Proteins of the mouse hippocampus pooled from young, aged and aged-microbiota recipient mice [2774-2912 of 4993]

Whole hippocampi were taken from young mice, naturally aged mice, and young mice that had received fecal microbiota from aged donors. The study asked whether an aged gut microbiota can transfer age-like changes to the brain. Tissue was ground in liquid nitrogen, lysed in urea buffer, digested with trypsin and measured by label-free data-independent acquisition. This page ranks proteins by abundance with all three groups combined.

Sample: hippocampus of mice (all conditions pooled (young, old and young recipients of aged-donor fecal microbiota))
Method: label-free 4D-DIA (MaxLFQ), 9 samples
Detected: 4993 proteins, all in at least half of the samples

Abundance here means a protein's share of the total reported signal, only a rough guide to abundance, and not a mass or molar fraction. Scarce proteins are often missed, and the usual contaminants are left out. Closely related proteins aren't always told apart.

{"gene": "Cdh11", "protein_id": "P55288", "protein_name": "Cadherin-11", "share (ppm)": 26, "found_in": "9/9"}
{"gene": "Commd3", "protein_id": "Q63829", "protein_name": "COMM domain-containing protein 3", "share (ppm)": 26, "found_in": "9/9"}
{"gene": "Cdc40", "protein_id": "Q9DC48", "protein_name": "Pre-mRNA-processing factor 17", "share (ppm)": 26, "found_in": "9/9"}
{"gene": "Mrpl22", "protein_id": "Q8BU88", "protein_name": "Large ribosomal subunit protein uL22m", "share (ppm)": 26, "found_in": "9/9"}
{"gene": "Tubgcp2", "protein_id": "Q921G8", "protein_name": "Gamma-tubulin complex component 2", "share (ppm)": 26, "found_in": "9/9"}
{"gene": "Ctbp2", "protein_id": "P56546", "protein_name": "C-terminal-binding protein 2", "share (ppm)": 26, "found_in": "9/9"}
{"gene": "Tp53bp1", "protein_id": "P70399", "protein_name": "TP53-binding protein 1", "share (ppm)": 26, "found_in": "9/9"}
{"gene": "Smarcal1", "protein_id": "Q8BJL0", "protein_name": "SWI/SNF-related matrix-associated actin-dependent regulator of chromatin subfamily A-like protein 1", "share (ppm)": 26, "found_in": "9/9"}
{"gene": "Ighm", "protein_id": "P01872", "protein_name": "Immunoglobulin heavy constant mu", "share (ppm)": 26, "found_in": "9/9"}
{"gene": "Shisa9", "protein_id": "Q9CZN4", "protein_name": "Protein shisa-9", "share (ppm)": 26, "found_in": "9/9"}
{"gene": "Lipt2", "protein_id": "Q9D009", "protein_name": "Octanoyl-[acyl-carrier-protein]:protein N-octanoyltransferase LIPT2, mitochondrial", "share (ppm)": 26, "found_in": "9/9"}
{"gene": "Ppp1r12c", "protein_id": "Q3UMT1", "protein_name": "Protein phosphatase 1 regulatory subunit 12C", "share (ppm)": 26, "found_in": "9/9"}
{"gene": "Wwp1", "protein_id": "Q8BZZ3", "protein_name": "NEDD4-like E3 ubiquitin-protein ligase WWP1", "share (ppm)": 26, "found_in": "9/9"}
{"gene": "Ago2", "protein_id": "Q8CJG0", "protein_name": "Protein argonaute-2", "share (ppm)": 26, "found_in": "9/9"}
{"gene": "Strip1", "protein_id": "Q8C079", "protein_name": "Striatin-interacting protein 1", "share (ppm)": 26, "found_in": "9/9"}
{"gene": "Ubr3", "protein_id": "Q5U430", "protein_name": "E3 ubiquitin-protein ligase UBR3", "share (ppm)": 26, "found_in": "9/9"}
{"gene": "Eef1akmt1", "protein_id": "Q9CY45", "protein_name": "EEF1A lysine methyltransferase 1", "share (ppm)": 26, "found_in": "9/9"}
{"gene": "Miga2", "protein_id": "Q8BK03", "protein_name": "Mitoguardin 2", "share (ppm)": 26, "found_in": "9/9"}
{"gene": "Ncbp1", "protein_id": "Q3UYV9", "protein_name": "Nuclear cap-binding protein subunit 1", "share (ppm)": 26, "found_in": "9/9"}
{"gene": "Prkra", "protein_id": "Q9WTX2", "protein_name": "Interferon-inducible double-stranded RNA-dependent protein kinase activator A", "share (ppm)": 26, "found_in": "9/9"}
{"gene": "Exoc6b", "protein_id": "A6H5Z3", "protein_name": "Exocyst complex component 6B", "share (ppm)": 25, "found_in": "9/9"}
{"gene": "Erp44", "protein_id": "Q9D1Q6", "protein_name": "Endoplasmic reticulum resident protein 44", "share (ppm)": 25, "found_in": "9/9"}
{"gene": "Hykk", "protein_id": "Q5U5V2", "protein_name": "Hydroxylysine kinase", "share (ppm)": 25, "found_in": "9/9"}
{"gene": "Endog", "protein_id": "O08600", "protein_name": "Endonuclease G, mitochondrial", "share (ppm)": 25, "found_in": "9/9"}
{"gene": "Atl3", "protein_id": "Q91YH5", "protein_name": "Atlastin-3", "share (ppm)": 25, "found_in": "9/9"}
{"gene": "Amigo1", "protein_id": "Q80ZD8", "protein_name": "Amphoterin-induced protein 1", "share (ppm)": 25, "found_in": "9/9"}
{"gene": "Ndufaf1", "protein_id": "Q9CWX2", "protein_name": "Complex I intermediate-associated protein 30, mitochondrial", "share (ppm)": 25, "found_in": "9/9"}
{"gene": "Garem1", "protein_id": "Q3UFT3", "protein_name": "GRB2-associated and regulator of MAPK protein", "share (ppm)": 25, "found_in": "9/9"}
{"gene": "Clcn3", "protein_id": "P51791", "protein_name": "H(+)/Cl(-) exchange transporter 3", "share (ppm)": 25, "found_in": "9/9"}
{"gene": "Prp4k", "protein_id": "Q61136", "protein_name": "Serine/threonine-protein kinase PRP4 homolog", "share (ppm)": 25, "found_in": "9/9"}
{"gene": "Hax1", "protein_id": "O35387", "protein_name": "HCLS1-associated protein X-1", "share (ppm)": 25, "found_in": "9/9"}
{"gene": "Traf3ip1", "protein_id": "Q149C2", "protein_name": "TRAF3-interacting protein 1", "share (ppm)": 25, "found_in": "8/9"}
{"gene": "Jakmip3", "protein_id": "Q5DTN8", "protein_name": "Janus kinase and microtubule-interacting protein 3", "share (ppm)": 25, "found_in": "9/9"}
{"gene": "Unc5c", "protein_id": "O08747", "protein_name": "Netrin receptor UNC5C", "share (ppm)": 25, "found_in": "9/9"}
{"gene": "Manba", "protein_id": "Q8K2I4", "protein_name": "Beta-mannosidase", "share (ppm)": 25, "found_in": "8/9"}
{"gene": "Snx15", "protein_id": "Q91WE1", "protein_name": "Sorting nexin-15", "share (ppm)": 25, "found_in": "9/9"}
{"gene": "Tmem121b", "protein_id": "Q99MX7", "protein_name": "Transmembrane protein 121B", "share (ppm)": 25, "found_in": "9/9"}
{"gene": "Pnn", "protein_id": "O35691", "protein_name": "Pinin", "share (ppm)": 25, "found_in": "9/9"}
{"gene": "Kng1", "protein_id": "O08677", "protein_name": "Kininogen-1", "share (ppm)": 25, "found_in": "9/9"}
{"gene": "Stx4", "protein_id": "P70452", "protein_name": "Syntaxin-4", "share (ppm)": 25, "found_in": "9/9"}
{"gene": "Usp24", "protein_id": "B1AY13", "protein_name": "Ubiquitin carboxyl-terminal hydrolase 24", "share (ppm)": 25, "found_in": "9/9"}
{"gene": "Zzef1", "protein_id": "Q5SSH7", "protein_name": "Zinc finger ZZ-type and EF-hand domain-containing protein 1", "share (ppm)": 25, "found_in": "9/9"}
{"gene": "Kyat3", "protein_id": "Q71RI9", "protein_name": "Kynurenine--oxoglutarate transaminase 3", "share (ppm)": 25, "found_in": "9/9"}
{"gene": "Vps8", "protein_id": "Q0P5W1", "protein_name": "Vacuolar protein sorting-associated protein 8 homolog", "share (ppm)": 25, "found_in": "9/9"}
{"gene": "Tcp11l1", "protein_id": "Q8BTG3", "protein_name": "T-complex protein 11-like protein 1", "share (ppm)": 25, "found_in": "9/9"}
{"gene": "Rrbp1", "protein_id": "Q99PL5", "protein_name": "Ribosome-binding protein 1", "share (ppm)": 25, "found_in": "9/9"}
{"gene": "Htra2", "protein_id": "Q9JIY5", "protein_name": "Serine protease HTRA2, mitochondrial", "share (ppm)": 25, "found_in": "9/9"}
{"gene": "Adprs", "protein_id": "Q8CG72", "protein_name": "ADP-ribosylhydrolase ARH3", "share (ppm)": 25, "found_in": "9/9"}
{"gene": "Csnk1g3", "protein_id": "Q8C4X2", "protein_name": "Casein kinase I isoform gamma-3", "share (ppm)": 25, "found_in": "9/9"}
{"gene": "Rhot2", "protein_id": "Q8JZN7", "protein_name": "Mitochondrial Rho GTPase 2", "share (ppm)": 25, "found_in": "9/9"}
{"gene": "Mtnd5", "protein_id": "P03921", "protein_name": "NADH-ubiquinone oxidoreductase chain 5", "share (ppm)": 25, "found_in": "9/9"}
{"gene": "Lclat1", "protein_id": "Q3UN02", "protein_name": "Lysocardiolipin acyltransferase 1", "share (ppm)": 25, "found_in": "9/9"}
{"gene": "Kifbp", "protein_id": "Q6ZPU9", "protein_name": "KIF-binding protein", "share (ppm)": 25, "found_in": "9/9"}
{"gene": "Hdac2", "protein_id": "P70288", "protein_name": "Histone deacetylase 2", "share (ppm)": 25, "found_in": "9/9"}
{"gene": "Tstd3", "protein_id": "Q9D0B5", "protein_name": "Thiosulfate sulfurtransferase/rhodanese-like domain-containing protein 3", "share (ppm)": 25, "found_in": "9/9"}
{"gene": "Pank4", "protein_id": "Q80YV4", "protein_name": "4'-phosphopantetheine phosphatase", "share (ppm)": 25, "found_in": "9/9"}
{"gene": "Rlbp1", "protein_id": "Q9Z275", "protein_name": "Retinaldehyde-binding protein 1", "share (ppm)": 25, "found_in": "9/9"}
{"gene": "Mon2", "protein_id": "Q80TL7", "protein_name": "Protein MON2 homolog", "share (ppm)": 25, "found_in": "9/9"}
{"gene": "Mia3", "protein_id": "Q8BI84", "protein_name": "Transport and Golgi organization protein 1 homolog", "share (ppm)": 25, "found_in": "9/9"}
{"gene": "Dhx30", "protein_id": "Q99PU8", "protein_name": "ATP-dependent RNA helicase DHX30", "share (ppm)": 25, "found_in": "9/9"}
{"gene": "Golga5", "protein_id": "Q9QYE6", "protein_name": "Golgin subfamily A member 5", "share (ppm)": 25, "found_in": "9/9"}
{"gene": "Rdh5", "protein_id": "O55240", "protein_name": "Retinol dehydrogenase 5", "share (ppm)": 25, "found_in": "6/9"}
{"gene": "Ttpal", "protein_id": "Q9D3D0", "protein_name": "Alpha-tocopherol transfer protein-like", "share (ppm)": 25, "found_in": "9/9"}
{"gene": "Nudt16", "protein_id": "Q6P3D0", "protein_name": "U8 snoRNA-decapping enzyme", "share (ppm)": 25, "found_in": "9/9"}
{"gene": "Serpinc1", "protein_id": "P32261", "protein_name": "Antithrombin-III", "share (ppm)": 25, "found_in": "9/9"}
{"gene": "Tjp2", "protein_id": "Q9Z0U1", "protein_name": "Tight junction protein 2", "share (ppm)": 25, "found_in": "9/9"}
{"gene": "Pnck", "protein_id": "Q9QYK9", "protein_name": "Calcium/calmodulin-dependent protein kinase type 1B", "share (ppm)": 25, "found_in": "9/9"}
{"gene": "Limch1", "protein_id": "Q3UH68", "protein_name": "LIM and calponin homology domains-containing protein 1", "share (ppm)": 25, "found_in": "9/9"}
{"gene": "Hdac5", "protein_id": "Q9Z2V6", "protein_name": "Histone deacetylase 5", "share (ppm)": 25, "found_in": "9/9"}
{"gene": "Dock1", "protein_id": "Q8BUR4", "protein_name": "Dedicator of cytokinesis protein 1", "share (ppm)": 25, "found_in": "9/9"}
{"gene": "Vps35l", "protein_id": "Q8BWQ6", "protein_name": "VPS35 endosomal protein-sorting factor-like", "share (ppm)": 25, "found_in": "9/9"}
{"gene": "Sel1l", "protein_id": "Q9Z2G6", "protein_name": "Protein sel-1 homolog 1", "share (ppm)": 25, "found_in": "9/9"}
{"gene": "Hspb1", "protein_id": "P14602", "protein_name": "Heat shock protein beta-1", "share (ppm)": 25, "found_in": "9/9"}
{"gene": "Il1rap", "protein_id": "Q61730", "protein_name": "Interleukin-1 receptor accessory protein", "share (ppm)": 24, "found_in": "9/9"}
{"gene": "Sema4a", "protein_id": "Q62178", "protein_name": "Semaphorin-4A", "share (ppm)": 24, "found_in": "9/9"}
{"gene": "Atp2c1", "protein_id": "Q80XR2", "protein_name": "Calcium-transporting ATPase type 2C member 1", "share (ppm)": 24, "found_in": "9/9"}
{"gene": "Ric8a", "protein_id": "Q3TIR3", "protein_name": "Chaperone Ric-8A", "share (ppm)": 24, "found_in": "9/9"}
{"gene": "Bri3bp", "protein_id": "Q8BXV2", "protein_name": "BRI3-binding protein", "share (ppm)": 24, "found_in": "9/9"}
{"gene": "Gtf2i", "protein_id": "Q9ESZ8", "protein_name": "General transcription factor II-I", "share (ppm)": 24, "found_in": "9/9"}
{"gene": "Mrpl19", "protein_id": "Q9D338", "protein_name": "Large ribosomal subunit protein bL19m", "share (ppm)": 24, "found_in": "9/9"}
{"gene": "Apoa4", "protein_id": "P06728", "protein_name": "Apolipoprotein A-IV", "share (ppm)": 24, "found_in": "9/9"}
{"gene": "Stx12", "protein_id": "Q9ER00", "protein_name": "Syntaxin-12", "share (ppm)": 24, "found_in": "9/9"}
{"gene": "Kazn", "protein_id": "Q69ZS8", "protein_name": "Kazrin", "share (ppm)": 24, "found_in": "9/9"}
{"gene": "Ssr1", "protein_id": "Q9CY50", "protein_name": "Translocon-associated protein subunit alpha", "share (ppm)": 24, "found_in": "9/9"}
{"gene": "Naa10", "protein_id": "Q9QY36", "protein_name": "N-alpha-acetyltransferase 10", "share (ppm)": 24, "found_in": "9/9"}
{"gene": "Naa25", "protein_id": "Q8BWZ3", "protein_name": "N-alpha-acetyltransferase 25, NatB auxiliary subunit", "share (ppm)": 24, "found_in": "9/9"}
{"gene": "Psmg2", "protein_id": "Q9EST4", "protein_name": "Proteasome assembly chaperone 2", "share (ppm)": 24, "found_in": "9/9"}
{"gene": "Arhgap26", "protein_id": "Q6ZQ82", "protein_name": "Rho GTPase-activating protein 26", "share (ppm)": 24, "found_in": "9/9"}
{"gene": "Anxa2", "protein_id": "P07356", "protein_name": "Annexin A2", "share (ppm)": 24, "found_in": "9/9"}
{"gene": "Slc4a1", "protein_id": "P04919", "protein_name": "Band 3 anion transport protein", "share (ppm)": 24, "found_in": "9/9"}
{"gene": "Pcyt1a", "protein_id": "P49586", "protein_name": "Choline-phosphate cytidylyltransferase A", "share (ppm)": 24, "found_in": "9/9"}
{"gene": "Ppp4r4", "protein_id": "Q8C0Y0", "protein_name": "Serine/threonine-protein phosphatase 4 regulatory subunit 4", "share (ppm)": 24, "found_in": "9/9"}
{"gene": "Elp2", "protein_id": "Q91WG4", "protein_name": "Elongator complex protein 2", "share (ppm)": 24, "found_in": "9/9"}
{"gene": "Rbm22", "protein_id": "Q8BHS3", "protein_name": "Pre-mRNA-splicing factor RBM22", "share (ppm)": 24, "found_in": "9/9"}
{"gene": "Osbpl6", "protein_id": "Q8BXR9", "protein_name": "Oxysterol-binding protein-related protein 6", "share (ppm)": 24, "found_in": "9/9"}
{"gene": "Lrrc8a", "protein_id": "Q80WG5", "protein_name": "Volume-regulated anion channel subunit LRRC8A", "share (ppm)": 24, "found_in": "9/9"}
{"gene": "Pik3c3", "protein_id": "Q6PF93", "protein_name": "Phosphatidylinositol 3-kinase catalytic subunit type 3", "share (ppm)": 24, "found_in": "9/9"}
{"gene": "Fam171b", "protein_id": "Q14CH0", "protein_name": "Protein FAM171B", "share (ppm)": 24, "found_in": "9/9"}
{"gene": "Tenm2", "protein_id": "Q9WTS5", "protein_name": "Teneurin-2", "share (ppm)": 24, "found_in": "9/9"}
{"gene": "Cdk5r2", "protein_id": "O35926", "protein_name": "Cyclin-dependent kinase 5 activator 2", "share (ppm)": 24, "found_in": "9/9"}
{"gene": "Casp3", "protein_id": "P70677", "protein_name": "Caspase-3", "share (ppm)": 24, "found_in": "9/9"}
{"gene": "Gabrg2", "protein_id": "P22723", "protein_name": "Gamma-aminobutyric acid receptor subunit gamma-2", "share (ppm)": 24, "found_in": "9/9"}
{"gene": "Crbn", "protein_id": "Q8C7D2", "protein_name": "Protein cereblon", "share (ppm)": 24, "found_in": "9/9"}
{"gene": "Rab8a", "protein_id": "P55258", "protein_name": "Ras-related protein Rab-8A", "share (ppm)": 24, "found_in": "9/9"}
{"gene": "Adcy5", "protein_id": "P84309", "protein_name": "Adenylate cyclase type 5", "share (ppm)": 24, "found_in": "9/9"}
{"gene": "Gga3", "protein_id": "Q8BMI3", "protein_name": "ADP-ribosylation factor-binding protein GGA3", "share (ppm)": 24, "found_in": "9/9"}
{"gene": "Grid1", "protein_id": "Q61627", "protein_name": "Glutamate receptor ionotropic, delta-1", "share (ppm)": 24, "found_in": "9/9"}
{"gene": "Nanp", "protein_id": "Q9CPT3", "protein_name": "N-acylneuraminate-9-phosphatase", "share (ppm)": 24, "found_in": "9/9"}
{"gene": "Tle4", "protein_id": "Q62441", "protein_name": "Transducin-like enhancer protein 4", "share (ppm)": 24, "found_in": "9/9"}
{"gene": "Mast1", "protein_id": "Q9R1L5", "protein_name": "Microtubule-associated serine/threonine-protein kinase 1", "share (ppm)": 24, "found_in": "9/9"}
{"gene": "Abcf2", "protein_id": "Q99LE6", "protein_name": "ATP-binding cassette sub-family F member 2", "share (ppm)": 24, "found_in": "9/9"}
{"gene": "Habp4", "protein_id": "Q9JKS5", "protein_name": "Intracellular hyaluronan-binding protein 4", "share (ppm)": 24, "found_in": "9/9"}
{"gene": "Nup98", "protein_id": "Q6PFD9", "protein_name": "Nuclear pore complex protein Nup98-Nup96", "share (ppm)": 24, "found_in": "9/9"}
{"gene": "Slc12a6", "protein_id": "Q924N4", "protein_name": "Solute carrier family 12 member 6", "share (ppm)": 24, "found_in": "9/9"}
{"gene": "Ccdc43", "protein_id": "Q9CR29", "protein_name": "Coiled-coil domain-containing protein 43", "share (ppm)": 24, "found_in": "9/9"}
{"gene": "Sos1", "protein_id": "Q62245", "protein_name": "Son of sevenless homolog 1", "share (ppm)": 24, "found_in": "9/9"}
{"gene": "Plcd1", "protein_id": "Q8R3B1", "protein_name": "1-phosphatidylinositol 4,5-bisphosphate phosphodiesterase delta-1", "share (ppm)": 24, "found_in": "9/9"}
{"gene": "Sec61a2", "protein_id": "Q9JLR1", "protein_name": "Protein transport protein Sec61 subunit alpha isoform 2", "share (ppm)": 24, "found_in": "9/9"}
{"gene": "Katnb1", "protein_id": "Q8BG40", "protein_name": "Katanin p80 WD40 repeat-containing subunit B1", "share (ppm)": 24, "found_in": "9/9"}
{"gene": "Ube2h", "protein_id": "P62257", "protein_name": "Ubiquitin-conjugating enzyme E2 H", "share (ppm)": 24, "found_in": "9/9"}
{"gene": "Fam81a", "protein_id": "Q3UXZ6", "protein_name": "Protein FAM81A", "share (ppm)": 24, "found_in": "9/9"}
{"gene": "Arl6", "protein_id": "O88848", "protein_name": "ADP-ribosylation factor-like protein 6", "share (ppm)": 24, "found_in": "9/9"}
{"gene": "Gjc3", "protein_id": "Q921C1", "protein_name": "Gap junction gamma-3 protein", "share (ppm)": 24, "found_in": "9/9"}
{"gene": "Nudcd3", "protein_id": "Q8R1N4", "protein_name": "NudC domain-containing protein 3", "share (ppm)": 24, "found_in": "9/9"}
{"gene": "Csk", "protein_id": "P41241", "protein_name": "Tyrosine-protein kinase CSK", "share (ppm)": 24, "found_in": "9/9"}
{"gene": "Cars2", "protein_id": "Q8BYM8", "protein_name": "Probable cysteine--tRNA ligase, mitochondrial", "share (ppm)": 24, "found_in": "9/9"}
{"gene": "Zfyve1", "protein_id": "Q810J8", "protein_name": "Zinc finger FYVE domain-containing protein 1", "share (ppm)": 24, "found_in": "9/9"}
{"gene": "Gbe1", "protein_id": "Q9D6Y9", "protein_name": "1,4-alpha-glucan-branching enzyme", "share (ppm)": 24, "found_in": "9/9"}
{"gene": "Prpf6", "protein_id": "Q91YR7", "protein_name": "Pre-mRNA-processing factor 6", "share (ppm)": 24, "found_in": "9/9"}
{"gene": "Papss1", "protein_id": "Q60967", "protein_name": "Bifunctional 3'-phosphoadenosine 5'-phosphosulfate synthase 1", "share (ppm)": 23, "found_in": "9/9"}
{"gene": "Scn1a", "protein_id": "A2APX8", "protein_name": "Sodium channel protein type 1 subunit alpha", "share (ppm)": 23, "found_in": "9/9"}
{"gene": "Drg1", "protein_id": "P32233", "protein_name": "Developmentally-regulated GTP-binding protein 1", "share (ppm)": 23, "found_in": "9/9"}
{"gene": "Ano10", "protein_id": "Q8BH79", "protein_name": "Anoctamin-10", "share (ppm)": 23, "found_in": "9/9"}
{"gene": "Trir", "protein_id": "Q9D735", "protein_name": "Telomerase RNA component interacting RNase", "share (ppm)": 23, "found_in": "9/9"}
{"gene": "Yars2", "protein_id": "Q8BYL4", "protein_name": "Tyrosine--tRNA ligase, mitochondrial", "share (ppm)": 23, "found_in": "9/9"}
{"gene": "Wasf2", "protein_id": "Q8BH43", "protein_name": "Actin-binding protein WASF2", "share (ppm)": 23, "found_in": "9/9"}
{"gene": "Dis3l2", "protein_id": "Q8CI75", "protein_name": "DIS3-like exonuclease 2", "share (ppm)": 23, "found_in": "9/9"}
{"gene": "Nhlrc2", "protein_id": "Q8BZW8", "protein_name": "NHL repeat-containing protein 2", "share (ppm)": 23, "found_in": "9/9"}
{"gene": "Plcxd3", "protein_id": "Q8BLJ3", "protein_name": "PI-PLC X domain-containing protein 3", "share (ppm)": 23, "found_in": "9/9"}